# PE O-18:0_18:1

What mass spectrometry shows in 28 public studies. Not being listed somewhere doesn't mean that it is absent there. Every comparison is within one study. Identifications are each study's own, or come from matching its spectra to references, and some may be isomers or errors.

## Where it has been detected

blood plasma (Homo sapiens): 3 studies
MIA PaCa-2 cells (Homo sapiens): 3 studies
liver (Mus musculus): 3 studies
A549 cells (Homo sapiens): 2 studies
basal ganglia (Mus musculus): 2 studies
cerebellum (Mus musculus): 2 studies
cerebral cortex (Mus musculus): 2 studies
hippocampus (Mus musculus): 2 studies
hypothalamus (Mus musculus): 2 studies
medulla (Mus musculus): 2 studies
midbrain (Mus musculus): 2 studies
olfactory bulb (Mus musculus): 2 studies
pons (Mus musculus): 2 studies
thalamus (Mus musculus): 2 studies
skeletal muscle (Danio rerio): 1 study
whole body (Haemonchus contortus): 1 study
HEK293 cells (Homo sapiens): 1 study
subcutaneous adipose tissue (Homo sapiens): 1 study
visceral adipose tissue (Homo sapiens): 1 study
A549 cells (Homo sapiens with Rickettsia parkeri): 1 study
HT-29 spheroids (Homo sapiens): 1 study
MCF-7 cells (Homo sapiens): 1 study
T-47D cells (Homo sapiens): 1 study
RCC4 cells (Homo sapiens): 1 study
adrenal gland (Mus musculus): 1 study
ear skin (Mus musculus): 1 study
small intestine (Mus musculus): 1 study
testis (Mus musculus): 1 study
bone marrow-derived macrophages (Mus musculus): 1 study
adipose tissue (Mus musculus): 1 study
bone marrow myeloid cells (Mus musculus): 1 study
liver tumor (Mus musculus): 1 study
cerebrum (Mus musculus): 1 study
spinal cord (Mus musculus): 1 study
brain (Mus musculus): 1 study
spleen (Myotis lucifugus): 1 study
spleen (Myotis lucifugus with Pseudogymnoascus destructans): 1 study
white adipose tissue (Myotis lucifugus): 1 study

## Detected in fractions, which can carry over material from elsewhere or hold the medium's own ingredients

frontal cortex, extracellular vesicles (Homo sapiens): 1 study
heart, mitochondria (Mus musculus): 1 study

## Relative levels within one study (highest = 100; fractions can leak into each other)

Mus musculus: medulla 100, pons 97, cerebellum 69, thalamus 68, down to olfactory bulb 28

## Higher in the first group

bone marrow-derived macrophages from male C57BL/6J mice; TLR2 ligand (48 h) vs untreated: 2.6-fold (n=4)
bone marrow-derived macrophages from male C57BL/6J mice; TLR3 ligand (48 h) vs untreated: 1.5-fold (n=4)
bone marrow-derived macrophages from male C57BL/6J mice; TLR4 ligand (48 h) vs untreated: 2.4-fold (n=4)
bone marrow-derived macrophages from male C57BL/6J mice; TLR7 ligand (48 h) vs untreated: 3.8-fold (n=4); this study has 3 more such comparisons
bone marrow-derived macrophages differentiated in culture from C57BL/6J mice; TLR4 ligand (24 h) vs untreated: 1.6-fold (n=4)
bone marrow-derived macrophages differentiated in culture from C57BL/6J mice; TLR7 ligand (24 h) vs untreated: 1.7-fold (n=4)
bone marrow-derived macrophages differentiated in culture from C57BL/6J mice; TLR9 ligand (24 h) vs untreated: 1.7-fold (n=4)
bone marrow-derived macrophages differentiated in culture from C57BL/6J mice; TLR2 ligand (48 h) vs untreated: 2.8-fold (n=4); this study has 3 more such comparisons
bone marrow-derived macrophages from C57BL/6J mice; TLR2 ligand (48 h) vs untreated, wild type: 2.3-fold (n=4)
bone marrow-derived macrophages from C57BL/6J mice; TLR4 ligand (48 h) vs untreated, wild type: 2.2-fold (n=4)
bone marrow-derived macrophages from C57BL/6J mice; TLR2 ligand (48 h) vs untreated, TRIF knockout: 2-fold (n=4)
bone marrow-derived macrophages from C57BL/6J mice; TLR3 ligand (48 h) vs untreated, TRIF knockout: 2.1-fold (n=4)
bone marrow-derived macrophages from C57BL/6J mice; TLR4 ligand (48 h) vs untreated, TRIF knockout: 2-fold (n=3)
bone marrow-derived macrophages from C57BL/6J mice; TLR2 ligand (48 h) vs untreated: 2.1-fold (n=4)
bone marrow-derived macrophages from C57BL/6J mice; TLR4 ligand (48 h) vs untreated: 2.2-fold (n=4)
bone marrow-derived macrophages from C57BL/6J mice; TLR7 ligand (48 h) vs untreated: 2.3-fold (n=4)
bone marrow-derived macrophages from C57BL/6J mice; TLR9 ligand (48 h) vs untreated: 2.2-fold (n=4)
bone marrow-derived macrophages from C57BL/6J mice; TLR4 ligand (48 h) vs untreated, in MyD88 knockout: 1.8-fold (n=4)
bone marrow-derived macrophages from C57BL/6J mice, wild-type; TLR4 ligand vs untreated: 2.1-fold (n=4)
bone marrow-derived macrophages from C57BL/6J mice, wild-type; TLR4 ligand plus interferon-gamma vs untreated: 2.6-fold (n=4)
bone marrow-derived macrophages from C57BL/6J mice, IFNAR knockout; interferon-gamma vs untreated, in IFNAR knockout cells: 1.7-fold (n=4)
bone marrow-derived macrophages from C57BL/6J mice, IFNAR knockout; TLR4 ligand vs untreated, in IFNAR knockout cells: 1.9-fold (n=4)
bone marrow-derived macrophages from C57BL/6J mice, IFNAR knockout; TLR4 ligand plus interferon-gamma vs untreated, in IFNAR knockout cells: 2.4-fold (n=4)
human HCT 116 colorectal cancer spheroids; cerulenin (IC50, 48 h) vs control: 2.1-fold (n=5)
human T-47D breast cancer cells; palbociclib (200 nM, 7 days) vs DMSO: 1.5-fold (n=4)
testis of 8-10 week old male C57BL/6J mice; Fads2 knockout vs wild type: 2.2-fold (n=3)

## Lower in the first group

cerebrum of adult CST fl/fl mice; sulfatide deficiency vs control: 1.7-fold (n=6)

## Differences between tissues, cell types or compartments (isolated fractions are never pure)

Mus musculus; cerebellum vs cerebral cortex, both 16 weeks old: 2.4-fold higher (n=16)